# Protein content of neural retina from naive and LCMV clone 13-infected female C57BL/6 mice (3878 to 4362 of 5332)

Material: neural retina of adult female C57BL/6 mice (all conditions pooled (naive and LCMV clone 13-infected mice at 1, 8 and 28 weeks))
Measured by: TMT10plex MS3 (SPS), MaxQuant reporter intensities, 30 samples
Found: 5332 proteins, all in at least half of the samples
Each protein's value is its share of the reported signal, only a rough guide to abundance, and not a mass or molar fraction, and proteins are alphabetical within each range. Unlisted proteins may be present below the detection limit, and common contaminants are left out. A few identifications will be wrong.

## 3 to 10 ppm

| gene | name |
| --- | --- |
| Aacs | Acetoacetyl-CoA synthetase |
| Abcb10 | ATP-binding cassette sub-family B member 10, mitochondrial |
| Abcb8 | Mitochondrial potassium channel ATP-binding subunit |
| Ache | Acetylcholinesterase |
| Acot8 | Acyl-coenzyme A thioesterase 8 |
| Adam10 | Disintegrin and metalloproteinase domain-containing protein 10 |
| Aff4 | AF4/FMR2 family member 4 |
| Aftph | Aftiphilin |
| Ago3 | Protein argonaute-3 |
| Ahctf1 | Protein ELYS |
| Ahdc1 | Transcription factor Gibbin |
| Aida | Axin interactor, dorsalization-associated protein |
| Akap1 | A-kinase anchor protein 1, mitochondrial |
| Akap10 | A-kinase anchor protein 10, mitochondrial |
| Akt2 | RAC-beta serine/threonine-protein kinase |
| Aldh16a1 | Aldehyde dehydrogenase family 16 member A1 |
| Alg1 | Chitobiosyldiphosphodolichol beta-mannosyltransferase |
| Alpl | Alkaline phosphatase, tissue-nonspecific isozyme |
| Angel2 | Protein angel homolog 2 |
| Ankrd11 | Ankyrin repeat domain-containing protein 11 |
| Anks1a | Ankyrin repeat and SAM domain-containing protein 1A |
| Ap1s1/Ap1s3 | AP-1 complex subunit sigma-1A |
| Apba1 | Amyloid-beta A4 precursor protein-binding family A member 1 |
| Apc | Adenomatous polyposis coli protein |
| App | Amyloid-beta precursor protein |
| Arfgap3 | ADP-ribosylation factor GTPase-activating protein 3 |
| Arfrp1 | ADP-ribosylation factor-related protein 1 |
| Arhgap12 | Rho GTPase-activating protein 12 |
| Arhgap23 | Rho GTPase-activating protein 23 |
| Arhgap5 | Rho GTPase-activating protein 5 |
| Arhgdib | Rho GDP-dissociation inhibitor 2 |
| Arhgef17 | Rho guanine nucleotide exchange factor 17 |
| Arhgef18 | Rho guanine nucleotide exchange factor 18 |
| Arhgef9 | Rho guanine nucleotide exchange factor 9 |
| Arid4a | AT-rich interactive domain-containing protein 4A |
| Arid4b | AT-rich interactive domain-containing protein 4B |
| Arl2bp | ADP-ribosylation factor-like protein 2-binding protein |
| Arpc1b | Actin-related protein 2/3 complex subunit 1B |
| Asic2 | Acid-sensing ion channel 2 |
| Atad2 | ATPase family AAA domain-containing protein 2 |
| Atcay | Caytaxin |
| Atp11a | Phospholipid-transporting ATPase IH |
| Atpaf1 | ATP synthase mitochondrial F1 complex assembly factor 1 |
| Aup1 | Lipid droplet-regulating VLDL assembly factor AUP1 |
| Babam2 | BRISC and BRCA1-A complex member 2 |
| Bacc1 | BPTF-associated chromatin complex component 1 |
| Bax | Apoptosis regulator BAX |
| Bcl2l1 | Bcl-2-like protein 1 |
| Brcc3 | Lys-63-specific deubiquitinase BRCC36 |
| Brd8 | Bromodomain-containing protein 8 |
| Brix1 | Ribosome biogenesis protein BRX1 homolog |
| Bsdc1 | BSD domain-containing protein 1 |
| Cacna1a | Voltage-dependent P/Q-type calcium channel subunit alpha-1A |
| Cacnb3 | Voltage-dependent L-type calcium channel subunit beta-3 |
| Cactin | Splicing factor Cactin |
| Cand2 | Cullin-associated NEDD8-dissociated protein 2 |
| Capn5 | Calpain-5 |
| Cars2 | Probable cysteine--tRNA ligase, mitochondrial |
| Casd1 | N-acetylneuraminate (7)9-O-acetyltransferase |
| Ccm2 | Cerebral cavernous malformations protein 2 homolog |
| Ccnh | Cyclin-H |
| Ccs | Copper chaperone for superoxide dismutase |
| Ccz1 | Vacuolar fusion protein CCZ1 homolog |
| Cd99l2 | CD99 antigen-like protein 2 |
| Cdk14 | Cyclin-dependent kinase 14 |
| Cdk17/Cdk18 | Cyclin-dependent kinase 17 |
| Cdr2 | Cerebellar degeneration-related protein 2 |
| Cdyl | Chromodomain Y-like protein |
| Cep250 | Centrosome-associated protein CEP250 |
| Cfh | Complement factor H |
| Chchd5 | Coiled-coil-helix-coiled-coil-helix domain-containing protein 5 |
| Chd8 | Chromodomain-helicase-DNA-binding protein 8 |
| Chdh | Choline dehydrogenase, mitochondrial |
| Chid1 | Chitinase domain-containing protein 1 |
| Chl1 | Neural cell adhesion molecule L1-like protein |
| Chmp1b2/Chmp1b1 | Charged multivesicular body protein 1B2 |
| Chn1 | N-chimaerin |
| Cltrn | Collectrin |
| Cluh | Clustered mitochondria protein homolog |
| Cmtm5 | CKLF-like MARVEL transmembrane domain-containing protein 5 |
| Cnnm2 | Metal transporter CNNM2 |
| Cnnm3 | Metal transporter CNNM3 |
| Cnot10 | CCR4-NOT transcription complex subunit 10 |
| Cnot11 | CCR4-NOT transcription complex subunit 11 |
| Cnot7 | CCR4-NOT transcription complex subunit 7 |
| Coa6 | Cytochrome c oxidase assembly factor 6 homolog |
| Cog3 | Conserved oligomeric Golgi complex subunit 3 |
| Cog4 | Conserved oligomeric Golgi complex subunit 4 |
| Cog8 | Conserved oligomeric Golgi complex subunit 8 |
| Coil | Coilin |
| Col1a1 | Collagen alpha-1(I) chain |
| Col4a2 | Collagen alpha-2(IV) chain |
| Colgalt1 | Procollagen galactosyltransferase 1 |
| Commd2 | COMM domain-containing protein 2 |
| Cpeb3 | Cytoplasmic polyadenylation element-binding protein 3 |
| Crb1 | Protein crumbs homolog 1 |
| Cript | Cysteine-rich PDZ-binding protein |
| Crlf3 | Cytokine receptor-like factor 3 |
| Cryzl2 | Quinone oxidoreductase-like protein 2 |
| Cspg4 | Chondroitin sulfate proteoglycan 4 |
| Ctdspl2 | CTD small phosphatase-like protein 2 |
| Ctsa | Lysosomal protective protein |
| Cuedc2 | CUE domain-containing protein 2 |
| Cuta | Protein CutA |
| Cybc1 | Cytochrome b-245 chaperone 1 |
| Cyth1 | Cytohesin-1 |
| Cyth2 | Cytohesin-2 |
| Dach1 | Dachshund homolog 1 |
| Dcaf11 | DDB1- and CUL4-associated factor 11 |
| Dcun1d5 | DCN1-like protein 5 |
| Ddx55 | ATP-dependent RNA helicase DDX55 |
| Dgkz | Diacylglycerol kinase zeta |
| Dhcr7 | 7-dehydrocholesterol reductase |
| Dnajc10 | DnaJ homolog subfamily C member 10 |
| Dnajc17 | DnaJ homolog subfamily C member 17 |
| Dnajc19 | Mitochondrial import inner membrane translocase subunit TIM14 |
| Dnmt3a | DNA (cytosine-5)-methyltransferase 3A |
| Dock1 | Dedicator of cytokinesis protein 1 |
| Dock3 | Dedicator of cytokinesis protein 3 |
| Dpp10 | Inactive dipeptidyl peptidase 10 |
| Dpp7 | Dipeptidyl peptidase 2 |
| Dtd2 | D-aminoacyl-tRNA deacylase 2 |
| Dtnb | Dystrobrevin beta |
| Dtx3 | Probable E3 ubiquitin-protein ligase DTX3 |
| Edil3 | EGF-like repeat and discoidin I-like domain-containing protein 3 |
| Egln1 | Egl nine homolog 1 |
| Eif2b5 | Translation initiation factor eIF2B subunit epsilon |
| Eif4enif1 | Eukaryotic translation initiation factor 4E transporter |
| Elf2 | ETS-related transcription factor Elf-2 |
| Elp3 | Elongator complex protein 3 |
| Elp4 | Elongator complex protein 4 |
| Enpep | Glutamyl aminopeptidase |
| Erc2 | ERC protein 2 |
| Ercc3 | General transcription and DNA repair factor IIH helicase/translocase subunit XPB |
| Ercc4 | DNA repair endonuclease XPF |
| Erlin1 | Erlin-1 |
| Ermp1 | Endoplasmic reticulum metallopeptidase 1 |
| Esf1 | ESF1 homolog |
| Esrrg | Estrogen-related receptor gamma |
| F8a1 | 40-kDa huntingtin-associated protein |
| Fahd1 | Oxaloacetate tautomerase FAHD1, mitochondrial |
| Fam210a | Protein FAM210A |
| Fam234b | Protein FAM234B |
| Fam91a1 | Protein FAM91A1 |
| Fbxo3 | F-box only protein 3 |
| Fbxo38 | F-box only protein 38 |
| Fbxo6 | F-box only protein 6 |
| Fdxr | NADPH:adrenodoxin oxidoreductase, mitochondrial |
| Fgf2 | Fibroblast growth factor 2 |
| Fgg | Fibrinogen gamma chain |
| Fhod3 | FH1/FH2 domain-containing protein 3 |
| Flywch1 | FLYWCH-type zinc finger-containing protein 1 |
| Flywch2 | FLYWCH family member 2 |
| Gabbr2 | Gamma-aminobutyric acid type B receptor subunit 2 |
| Gabra3 | Gamma-aminobutyric acid receptor subunit alpha-3 |
| Galnt7 | N-acetylgalactosaminyltransferase 7 |
| Gcdh | Glutaryl-CoA dehydrogenase, mitochondrial |
| Gdpgp1 | GDP-D-glucose phosphorylase 1 |
| Gemin5 | Gem-associated protein 5 |
| Gfra2 | GDNF family receptor alpha-2 |
| Glb1 | Beta-galactosidase |
| Glra2 | Glycine receptor subunit alpha-2 |
| Gmds | GDP-mannose 4,6 dehydratase |
| Gng3 | Guanine nucleotide-binding protein G(I)/G(S)/G(O) subunit gamma-3 |
| Gngt2 | Guanine nucleotide-binding protein G(I)/G(S)/G(O) subunit gamma-T2 |
| Gnpnat1 | Glucosamine 6-phosphate N-acetyltransferase |
| Golga7 | Golgin subfamily A member 7 |
| Golim4 | Golgi integral membrane protein 4 |
| Golm2 | Protein GOLM2 |
| Gpatch8 | G patch domain-containing protein 8 |
| Gpd1 | Glycerol-3-phosphate dehydrogenase [NAD(+)], cytoplasmic |
| Gprasp1 | G-protein coupled receptor-associated sorting protein 1 |
| Grk2 | Beta-adrenergic receptor kinase 1 |
| Grm1 | Metabotropic glutamate receptor 1 |
| Grsf1 | G-rich sequence factor 1 |
| Gsdme | Gasdermin-E |
| Gspt2 | Eukaryotic peptide chain release factor GTP-binding subunit ERF3B |
| H2-K1 | H-2 class I histocompatibility antigen, K-B alpha chain |
| Hax1 | HCLS1-associated protein X-1 |
| Hdac11 | Histone deacetylase 11 |
| Hdac3 | Histone deacetylase 3 |
| Hdhd5 | Haloacid dehalogenase-like hydrolase domain-containing 5 |
| Hepacam | Hepatic and glial cell adhesion molecule |
| Hexa | Beta-hexosaminidase subunit alpha |
| Hmg20a | High mobility group protein 20A |
| Homer3 | Homer protein homolog 3 |
| Hs2st1 | Heparan sulfate 2-O-sulfotransferase 1 |
| Hspa12b | Heat shock 70 kDa protein 12B |
| Hspa14 | Heat shock 70 kDa protein 14 |
| Hypk | Huntingtin-interacting protein K |
| Iba57 | Iron-sulfur cluster assembly factor IBA57, mitochondrial |
| Ift122 | Intraflagellar transport protein 122 homolog |
| Ift140 | Intraflagellar transport protein 140 homolog |
| Inf2 | Inverted formin-2 |
| Ing4 | Inhibitor of growth protein 4 |
| Inpp5b | Type II inositol 1,4,5-trisphosphate 5-phosphatase |
| Ints4 | Integrator complex subunit 4 |
| Ints7 | Integrator complex subunit 7 |
| Ipo13 | Importin-13 |
| Irf2bp2 | Interferon regulatory factor 2-binding protein 2 |
| Isy1 | Pre-mRNA-splicing factor ISY1 homolog |
| Itpk1 | Inositol-tetrakisphosphate 1-kinase |
| Itpr1/Itpr2 | Inositol 1,4,5-trisphosphate-gated calcium channel ITPR1 |
| Itpr2 | Inositol 1,4,5-trisphosphate-gated calcium channel ITPR2 |
| Jmy | Junction-mediating and -regulatory protein |
| Kansl3 | KAT8 regulatory NSL complex subunit 3 |
| Kat8 | Histone acetyltransferase KAT8 |
| Katnal1/Katna1 | Katanin p60 ATPase-containing subunit A-like 1 |
| Kctd12 | BTB/POZ domain-containing protein KCTD12 |
| Kdm4c | Lysine-specific demethylase 4C |
| Kin | DNA/RNA-binding protein KIN17 |
| Klhl36 | Kelch-like protein 36 |
| Kmt2a | Histone-lysine N-methyltransferase 2A |
| Kpna1 | Importin subunit alpha-5 |
| Lama4 | Laminin subunit alpha-4 |
| Lamb1 | Laminin subunit beta-1 |
| Lamtor5 | Ragulator complex protein LAMTOR5 |
| Larp4b | La-related protein 4B |
| Lgals3 | Galectin-3 |
| Lims1 | LIM and senescent cell antigen-like-containing domain protein 1 |
| Lpcat3 | Lysophospholipid acyltransferase 5 |
| Lrit3 | Leucine-rich repeat, immunoglobulin-like domain and transmembrane domain-containing protein 3 |
| Lrp2 | Low-density lipoprotein receptor-related protein 2 |
| Lrsam1 | E3 ubiquitin-protein ligase LRSAM1 |
| Lsm14b | Protein LSM14 homolog B |
| Lyplal1 | Lysophospholipase-like protein 1 |
| Lyst | Lysosomal-trafficking regulator |
| Mad2l1 | Mitotic spindle assembly checkpoint protein MAD2A |
| Map4k5 | Mitogen-activated protein kinase kinase kinase kinase 5 |
| Map7d1 | MAP7 domain-containing protein 1 |
| Mark4 | MAP/microtubule affinity-regulating kinase 4 |
| Max | Protein max |
| Mbd1 | Methyl-CpG-binding domain protein 1 |
| Me3 | NADP-dependent malic enzyme, mitochondrial |
| Med4 | Mediator of RNA polymerase II transcription subunit 4 |
| Med6 | Mediator of RNA polymerase II transcription subunit 6 |
| Mgst3 | Glutathione S-transferase 3, mitochondrial |
| Mid1 | E3 ubiquitin-protein ligase Midline-1 |
| Mix23 | Protein MIX23 |
| Mocs3 | Adenylyltransferase and sulfurtransferase MOCS3 |
| Mphosph8 | M-phase phosphoprotein 8 |
| Mrpl15 | Large ribosomal subunit protein uL15m |
| Mrpl16 | Large ribosomal subunit protein uL16m |
| Mrpl28 | Large ribosomal subunit protein bL28m |
| Mrpl3 | Large ribosomal subunit protein uL3m |
| Mrpl39 | Large ribosomal subunit protein mL39 |
| Mrpl41 | Large ribosomal subunit protein mL41 |
| Mrpl46 | Large ribosomal subunit protein mL46 |
| Mrpl47 | Large ribosomal subunit protein uL29m |
| Mrps2 | Small ribosomal subunit protein uS2m |
| Mrps23 | Small ribosomal subunit protein mS23 |
| Mrps5 | Small ribosomal subunit protein uS5m |
| Mrrf | Ribosome-recycling factor, mitochondrial |
| Mrto4 | mRNA turnover protein 4 homolog |
| Mthfd2l | Bifunctional methylenetetrahydrofolate dehydrogenase/cyclohydrolase 2, mitochondrial |
| Mtif2 | Translation initiation factor IF-2, mitochondrial |
| Mtss2 | Protein MTSS 2 |
| Mttp | Microsomal triglyceride transfer protein large subunit |
| Myo16 | Unconventional myosin-XVI |
| Nacad | NAC-alpha domain-containing protein 1 |
| Naprt | Nicotinate phosphoribosyltransferase |
| Nars2 | Asparaginyl-tRNA synthetase |
| Ndc1 | Nucleoporin NDC1 |
| Ndufab1 | Acyl carrier protein, mitochondrial |
| Ndufaf7 | Protein arginine methyltransferase NDUFAF7, mitochondrial |
| Necab1 | N-terminal EF-hand calcium-binding protein 1 |
| Nemf | Ribosome quality control complex subunit NEMF |
| Nfic | Nuclear factor 1 C-type |
| Nfrkb | Nuclear factor related to kappa-B-binding protein |
| Nherf2 | Na(+)/H(+) exchange regulatory cofactor NHE-RF2 |
| Nle1 | Notchless protein homolog 1 |
| Nr2c2 | Nuclear receptor subfamily 2 group C member 2 |
| Nr3c1 | Glucocorticoid receptor |
| Nsd2 | Histone-lysine N-methyltransferase NSD2 |
| Nsrp1 | Nuclear speckle splicing regulatory protein 1 |
| Ntpcr | Cancer-related nucleoside-triphosphatase homolog |
| Nudt12 | NAD-capped RNA hydrolase NUDT12 |
| Nudt16l1 | Tudor-interacting repair regulator protein |
| Nup43 | Nucleoporin Nup43 |
| Nxn | Nucleoredoxin |
| Ogfod1 | Prolyl 3-hydroxylase OGFOD1 |
| Ogfrl1 | Opioid growth factor receptor-like protein 1 |
| Omg | Oligodendrocyte-myelin glycoprotein |
| Ormdl2/Ormdl1 | ORM1-like protein 2 |
| Ostf1 | Osteoclast-stimulating factor 1 |
| Otud6b | Deubiquitinase OTUD6B |
| Oxsm | 3-oxoacyl-[acyl-carrier-protein] synthase, mitochondrial |
| P33monox | Putative monooxygenase p33MONOX |
| Pax6 | Paired box protein Pax-6 |
| Pbx3 | Pre-B-cell leukemia transcription factor 3 |
| Pcdha4/Pcdhga4 | Protocadherin alpha-4 |
| Pcdhb14/Pcdhb6 | Protocadherin beta-14 |
| Pcmtd1 | Protein-L-isoaspartate O-methyltransferase domain-containing protein 1 |
| Pdcd10 | Programmed cell death protein 10 |
| Pdcl3 | Phosducin-like protein 3 |
| Pdia5 | Protein disulfide-isomerase A5 |
| Pdzd11 | PDZ domain-containing protein 11 |
| Pex5 | Peroxisomal targeting signal 1 receptor |
| Phactr4 | Phosphatase and actin regulator 4 |
| Phf1 | PHD finger protein 1 |
| Phf20l1 | PHD finger protein 20-like protein 1 |
| Phlpp1 | PH domain leucine-rich repeat-containing protein phosphatase 1 |
| Phyhd1 | Phytanoyl-CoA dioxygenase domain-containing protein 1 |
| Pias1 | E3 SUMO-protein ligase PIAS1 |
| Pik3ca | Phosphatidylinositol 4,5-bisphosphate 3-kinase catalytic subunit alpha isoform |
| Pisd | Phosphatidylserine decarboxylase proenzyme, mitochondrial |
| Pla2g15 | Lysosomal phospholipase A and acyltransferase |
| Pla2r1 | Secretory phospholipase A2 receptor |
| Plcb3 | 1-phosphatidylinositol 4,5-bisphosphate phosphodiesterase beta-3 |
| Plekhb2 | Pleckstrin homology domain-containing family B member 2 |
| Plgrkt | Plasminogen receptor (KT) |
| Pls1 | Plastin-1 |
| Pnisr | Arginine/serine-rich protein PNISR |
| Pnkd | Probable thioesterase PNKD |
| Ppp1r12c | Protein phosphatase 1 regulatory subunit 12C |
| Ppp1r13b | Apoptosis-stimulating of p53 protein 1 |
| Ppp6r1 | Serine/threonine-protein phosphatase 6 regulatory subunit 1 |
| Ppt2 | Lysosomal thioesterase PPT2 |
| Prkcz | Protein kinase C zeta type |
| Prorsd1 | Prolyl-tRNA synthetase associated domain-containing protein 1 |
| Prps2 | Ribose-phosphate pyrophosphokinase 2 |
| Psmg1 | Proteasome assembly chaperone 1 |
| Ptbp3 | Polypyrimidine tract-binding protein 3 |
| Q9CYI0 | Protein Njmu-R1 |
| Qki | KH domain-containing RNA-binding protein QKI |
| Rab3b | Ras-related protein Rab-3B |
| Rab3ip | Rab-3A-interacting protein |
| Rabepk | Rab9 effector protein with kelch motifs |
| Rabif | Guanine nucleotide exchange factor MSS4 |
| Rabl2 | Rab-like protein 2A |
| Ralgapb | Ral GTPase-activating protein subunit beta |
| Rapgef2 | Rap guanine nucleotide exchange factor 2 |
| Rbm19 | Probable RNA-binding protein 19 |
| Rbm33 | RNA-binding protein 33 |
| Rbsn | Rabenosyn-5 |
| Rcl1 | RNA 3'-terminal phosphate cyclase-like protein |
| Rdh13 | Retinol dehydrogenase 13 |
| Reep1 | Receptor expression-enhancing protein 1 |
| Rgs11 | Regulator of G-protein signaling 11 |
| Rgs8 | Regulator of G-protein signaling 8 |
| Ric8a | Chaperone Ric-8A |
| Rims2 | Regulating synaptic membrane exocytosis protein 2 |
| Riox2 | Ribosomal oxygenase 2 |
| Rlig1 | RNA ligase 1 |
| Rngtt | mRNA-capping enzyme |
| Romo1 | Reactive oxygen species modulator 1 |
| Rpgrip1 | X-linked retinitis pigmentosa GTPase regulator-interacting protein 1 |
| Rpl7l1 | Large ribosomal subunit protein uL30-like 1 |
| Rpp30 | Ribonuclease P protein subunit p30 |
| Rps6ka1 | Ribosomal protein S6 kinase alpha-1 |
| Rrp9 | U3 small nucleolar RNA-interacting protein 2 |
| Rsu1 | Ras suppressor protein 1 |
| Rtf2 | Replication termination factor 2 |
| Rundc3a | RUN domain-containing protein 3A |
| S100a1 | Protein S100-A1 |
| S100a4 | Protein S100-A4 |
| S100a6 | Protein S100-A6 |
| Samd14 | Sterile alpha motif domain-containing protein 14 |
| Sap130 | Histone deacetylase complex subunit SAP130 |
| Sardh | Sarcosine dehydrogenase, mitochondrial |
| Scamp3 | Secretory carrier-associated membrane protein 3 |
| Scyl2 | SCY1-like protein 2 |
| Sdf4 | 45 kDa calcium-binding protein |
| Sdk2 | Protein sidekick-2 |
| Sdsl | Serine dehydratase-like |
| Sec11a | Signal peptidase complex catalytic subunit SEC11A |
| Sec24a | Protein transport protein Sec24A |
| Selenot | Thioredoxin reductase-like selenoprotein T |
| Sema4d | Semaphorin-4D |
| Serpina1d | Alpha-1-antitrypsin 1-4 |
| Setd1a | Histone-lysine N-methyltransferase SETD1A |
| Sf3b5 | Splicing factor 3B subunit 5 |
| Sh3kbp1 | SH3 domain-containing kinase-binding protein 1 |
| Sigmar1 | Sigma non-opioid intracellular receptor 1 |
| Sik3 | Serine/threonine-protein kinase SIK3 |
| Sipa1l1 | Signal-induced proliferation-associated 1-like protein 1 |
| Six6 | Homeobox protein SIX6 |
| Slc13a5 | Na(+)/citrate cotransporter |
| Slc15a2 | Solute carrier family 15 member 2 |
| Slc24a4 | Sodium/potassium/calcium exchanger 4 |
| Slc25a15 | Mitochondrial ornithine transporter 1 |
| Slc30a1 | Proton-coupled zinc antiporter SLC30A1 |
| Slc38a1 | Sodium-coupled neutral amino acid symporter 1 |
| Slc39a10 | Zinc transporter ZIP10 |
| Slc39a6 | Zinc transporter ZIP6 |
| Slc43a2 | Large neutral amino acids transporter small subunit 4 |
| Slc7a14 | Solute carrier family 7 member 14 |
| Slc8a2 | Sodium/calcium exchanger 2 |
| Slc9a1 | Sodium/hydrogen exchanger 1 |
| Smc5 | Structural maintenance of chromosomes protein 5 |
| Smc6 | Structural maintenance of chromosomes protein 6 |
| Smg1 | Serine/threonine-protein kinase SMG1 |
| Snph | Syntaphilin |
| Snrk | SNF-related serine/threonine-protein kinase |
| Snx32 | Sorting nexin-32 |
| Sort1 | Sortilin |
| Spen | Msx2-interacting protein |
| Ss18l1 | Calcium-responsive transactivator |
| Stfa1/Stfa3 | Stefin-1 |
| Sun1 | SUN domain-containing protein 1 |
| Syt6 | Synaptotagmin-6 |
| Taf7 | Transcription initiation factor TFIID subunit 7 |
| Tap1 | Antigen peptide transporter 1 |
| Tap2 | Antigen peptide transporter 2 |
| Tasp1 | Threonine aspartase 1 |
| Tbc1d13 | TBC1 domain family member 13 |
| Tbc1d9b | TBC1 domain family member 9B |
| Tbca | Tubulin-specific chaperone A |
| Tbpl1 | TATA box-binding protein-like 1 |
| Tcf25 | Ribosome quality control complex subunit TCF25 |
| Tcf4/Tcf12 | Transcription factor 4 |
| Tdrd3 | Tudor domain-containing protein 3 |
| Tent4b | Terminal nucleotidyltransferase 4B |
| Tes | Testin |
| Tex10 | Testis-expressed protein 10 |
| Thap11 | THAP domain-containing protein 11 |
| Thnsl2 | Threonine synthase-like 2 |
| Timm22 | Mitochondrial import inner membrane translocase subunit Tim22 |
| Timmdc1 | Complex I assembly factor TIMMDC1, mitochondrial |
| Tle3 | Transducin-like enhancer protein 3 |
| Tlk2 | Serine/threonine-protein kinase tousled-like 2 |
| Tmbim6 | Bax inhibitor 1 |
| Tmcc3 | Transmembrane and coiled-coil domain protein 3 |
| Tmem106b | Transmembrane protein 106B |
| Tmem192 | Transmembrane protein 192 |
| Tmem209 | Transmembrane protein 209 |
| Tmem222 | Transmembrane protein 222 |
| Tmem260 | Protein O-mannosyl-transferase TMEM260 |
| Tmem87a | Transmembrane protein 87A |
| Tmub1 | Transmembrane and ubiquitin-like domain-containing protein 1 |
| Toe1 | Target of EGR1 protein 1 |
| Tomm22 | Mitochondrial import receptor subunit TOM22 homolog |
| Tox4/Tox3 | TOX high mobility group box family member 4 |
| Trappc2 | Trafficking protein particle complex subunit 2 |
| Trmt112 | Multifunctional methyltransferase subunit TRM112-like protein |
| Tssc4 | U5 small nuclear ribonucleoprotein TSSC4 |
| Ttc5 | Tetratricopeptide repeat protein 5 |
| Ttyh3 | Protein tweety homolog 3 |
| Tubgcp3 | Gamma-tubulin complex component 3 |
| Txlna | Alpha-taxilin |
| Txndc9 | Thioredoxin domain-containing protein 9 |
| Uap1l1 | UDP-N-acetylhexosamine pyrophosphorylase-like protein 1 |
| Ubac2 | Ubiquitin-associated domain-containing protein 2 |
| Ubap2 | Ubiquitin-associated protein 2 |
| Ube3b | Ubiquitin-protein ligase E3B |
| Ube3c | Ubiquitin-protein ligase E3C |
| Ubfd1 | Ubiquitin domain-containing protein UBFD1 |
| Ubl4a | Ubiquitin-like protein 4A |
| Ubr3 | E3 ubiquitin-protein ligase UBR3 |
| Unc45a | Protein unc-45 homolog A |
| Uprt | Uracil phosphoribosyltransferase homolog |
| Uros | Uroporphyrinogen-III synthase |
| Usp24 | Ubiquitin carboxyl-terminal hydrolase 24 |
| Usp46 | Ubiquitin carboxyl-terminal hydrolase 46 |
| Usp48 | Ubiquitin carboxyl-terminal hydrolase 48 |
| Usp8 | Ubiquitin carboxyl-terminal hydrolase 8 |
| Utp11 | Probable U3 small nucleolar RNA-associated protein 11 |
| Wac | WW domain-containing adapter protein with coiled-coil |
| Wdfy3 | WD repeat and FYVE domain-containing protein 3 |
| Wdr18 | WD repeat-containing protein 18 |
| Wdr4 | tRNA (guanine-N(7)-)-methyltransferase non-catalytic subunit WDR4 |
| Wdr45b | WD repeat domain phosphoinositide-interacting protein 3 |
| Wiz | Protein Wiz |
| Wnk1 | Serine/threonine-protein kinase WNK1 |
| Xrcc4 | DNA repair protein XRCC4 |
| Yipf3 | Protein YIPF3 |
| Ythdf1 | YTH domain-containing family protein 1 |
| Ythdf3 | YTH domain-containing family protein 3 |
| Zbtb7a | Zinc finger and BTB domain-containing protein 7A |
| Zdhhc17 | Palmitoyltransferase ZDHHC17 |
| Zfp37 | Zinc finger protein 37 |
| Zfp91 | E3 ubiquitin-protein ligase ZFP91 |
| Zfx | Zinc finger X-chromosomal protein |
| Zgpat | Zinc finger CCCH-type with G patch domain-containing protein |
| Zmynd11 | Zinc finger MYND domain-containing protein 11 |
| Znf143 | Zinc finger protein 143 |
| Znf281 | Zinc finger protein 281 |
| Znf346 | Zinc finger protein 346 |
| Znf428 | Zinc finger protein 428 |
| Znf462 | Zinc finger protein 462 |
| Znf706 | Zinc finger protein 706 |
| Znf800 | Zinc finger protein 800 |
| Znrd2 | Protein ZNRD2 |
| Zscan26 | Zinc finger and SCAN domain-containing protein 26 |
| Zw10 | Centromere/kinetochore protein zw10 homolog |